Eprs1 (Bifunctional glutamate/proline--tRNA ligase) in Rattus norvegicus

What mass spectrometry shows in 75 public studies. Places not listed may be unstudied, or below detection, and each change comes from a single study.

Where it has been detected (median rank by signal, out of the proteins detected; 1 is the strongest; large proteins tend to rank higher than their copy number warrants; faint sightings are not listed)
* INS-1 cells | no. 69 of 5000 (1 study)
* cardiomyocyte-neuron co-culture | no. 53 of 2500 (1 study)
* cardiac fibroblasts | no. 62 of 2800 (1 study)
* cardiomyocytes | no. 78 of 4200 (2 studies, 71 to 84)
* astrocytes | no. 88 of 3700 (1 study)
* RCS cells | no. 88 of 3400 (1 study)
* oligodendrocyte precursor cells | no. 120 of 3400 (1 study)
* cortical neurons | no. 140 of 4700 (1 study)
* medial prefrontal cortex | no. 210 of 4500 (1 study)
* ovary | no. 170 of 2400 (1 study)
* frontal cortex | no. 380 of 5800 (2 studies, 180 to 580)
* NR8383 cells | no. 390 of 6000 (1 study)
* prostate | no. 340 of 3900 (1 study)
* PC12 cells | no. 360 of 3900 (1 study)
* INS-1E cells | no. 460 of 6300 (2 studies, 92 to 830)
* liver | no. 350 of 3500 (7 studies, 96 to 730)
* medial amygdala | no. 400 of 4500 (1 study)
* biotube graft | no. 280 of 1600 (1 study)
* hippocampus | no. 530 of 4400 (9 studies, middle half 440 to 910)
* cultured neuronal cells | no. 640 of 6300 (1 study)
* neocortex | no. 480 of 3300 (1 study)
* bone marrow mesenchymal stromal cells | no. 730 of 7300 (1 study)
* submandibular gland | no. 620 of 4700 (1 study)
* testis | no. 600 of 4400 (2 studies, 550 to 660)
* lung | no. 870 of 7600 (2 studies, 740 to 1000)
* nucleus accumbens | no. 800 of 5900 (2 studies, 200 to 1400)
* ependymal cells | no. 380 of 1100 (1 study)
* spinal dorsal horn | no. 480 of 1700 (1 study)
* skeletal muscle | no. 720 of 3400 (1 study)
* heart | no. 850 of 4200 (7 studies, 240 to 1200)
* kidney | no. 1100 of 6200 (4 studies, 910 to 1400)
* cochlea | no. 670 of 2000 (1 study)
* brain | no. 890 of 3300 (4 studies, 460 to 1400)
* primary hepatocytes | no. 720 of 2200 (1 study)
* bronchoalveolar lavage fluid | no. 520 of 1100 (1 study)
* trigeminal ganglion | no. 1200 of 4800 (1 study)
* plantaris muscle | no. 560 of 1100 (1 study)
* heart left ventricle | no. 1100 of 3300 (2 studies)
* cerebellar white matter | no. 1400 of 4900 (1 study)
* cerebral cortex | no. 1200 of 3900 (1 study)
* cerebellum molecular layer | no. 1400 of 5100 (1 study)
* spinal cord | no. 1700 of 6700 (2 studies, 1000 to 2400)
* glomerulus | no. 1700 of 6200 (1 study)
* atrial cardiomyocytes | no. 1600 of 4400 (1 study)
* kidney tubules | no. 1900 of 5900 (1 study)
* visual cortex | no. 1300 of 1900 (1 study)

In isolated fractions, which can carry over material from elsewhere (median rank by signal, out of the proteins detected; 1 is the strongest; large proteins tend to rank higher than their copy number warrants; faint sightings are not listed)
* frontal cortex, synaptosomes | no. 250 of 6700 (1 study)
* INS-1E cells, cytoplasm | no. 360 of 6800 (1 study)
* cardiomyocytes, membranes and myofilaments | no. 290 of 1500 (1 study)
* brain, synaptic vesicles | no. 620 of 3200 (1 study)
* liver, microsomes | no. 820 of 5400 (1 study)
* cultured neuronal cells, culture medium | no. 620 of 2900 (1 study)
* hippocampus, synaptoneurosomes | no. 830 of 3800 (1 study)
* INS-1E cells, membranes | no. 2000 of 9300 (1 study)

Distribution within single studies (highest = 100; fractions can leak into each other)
* testis 100, skeletal muscle 74, kidney 67, lung 47
* fractions of INS-1E cells: cytoplasm 100, whole 30, membranes 9, nucleus 3

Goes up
* angiotumoroids of primary rat breast tumor cells co-cultured with adipose-derived microvascular fragments in low-attachment culture vs spheroids of rat adipose-derived microvascular fragments grown in low-attachment culture; angiotumoroid (tumor cells plus microvascular fragments) vs microvascular fragment spheroid: 1.6× (n=4)
* primary oligodendrocyte precursor cells from neonatal rat cortex, differentiated in culture; 6 days of differentiation vs undifferentiated: 1.7× (n=2)

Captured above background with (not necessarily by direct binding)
* anti-AKAP2 immunoprecipitations from primary rat cardiac fibroblasts; AKAP2 immunoprecipitation vs control IgG: 8.6× (n=3)
* streptavidin pull-downs from adult rat cardiomyocytes expressing Cavβ2b-V5-APEX2, treated with biotin-phenol; biotinylated (+H2O2) vs non-activated (-H2O2) Cavβ2b-APEX2 pull-down: quantified only in with H2O2 (n=3)

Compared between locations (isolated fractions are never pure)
* Rattus norvegicus brain; synaptic vesicle fraction vs synaptosome fraction: 2.5× lower (n=3)
* Rattus norvegicus; brain vs liver: 1.9× lower (n=3)
* femoral bone tissue of rats; defect callus with scaffold vs contralateral bone, diabetic rats, 21 days: 1.3× lower (n=4)
* Rattus norvegicus INS-1E cells; cytoplasm vs total lysate: 2.6× higher (n=3)
* Rattus norvegicus INS-1E cells; membrane fraction vs total lysate: 3.9× lower (n=3)
* Rattus norvegicus INS-1E cells; nucleus vs total lysate: 9.8× lower (n=3)
* Rattus norvegicus; kidney vs liver: 1.8× lower (n=3)
* Rattus norvegicus; lung vs kidney: 1.5× lower (n=4)
* Rattus norvegicus; testis vs kidney: 1.5× higher (n=4)

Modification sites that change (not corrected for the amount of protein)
* S966 phosphorylation (Q6TXE9): differentiated rat L6 myotubes; hyperosmotic stress vs untreated: 4.3× higher (n=3)
* S973 phosphorylation (Q6TXE9): differentiated rat L6 myotubes; hyperosmotic stress vs untreated: 2.1× higher (n=3)